Title: TOPP5 Serine/threonine-protein phosphatase PP1 isozyme 5, Arabidopsis thaliana

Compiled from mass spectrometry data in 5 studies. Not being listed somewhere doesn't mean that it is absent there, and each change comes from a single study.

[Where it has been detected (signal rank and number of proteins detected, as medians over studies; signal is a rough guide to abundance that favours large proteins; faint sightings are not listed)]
- seedling — no. 3500 of 6200 (2 studies, 2800 to 4200)
- cell suspension culture — no. 3400 of 4800 (1 study)

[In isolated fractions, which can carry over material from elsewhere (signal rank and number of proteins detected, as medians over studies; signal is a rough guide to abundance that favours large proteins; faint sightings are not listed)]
- cell suspension culture, soluble fraction — no. 1500 of 6000 (1 study)

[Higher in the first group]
- nitrogen starvation vs control with nitrogen, in atg5 knockout [Arabidopsis thaliana plants]: 3.7-fold (n=4)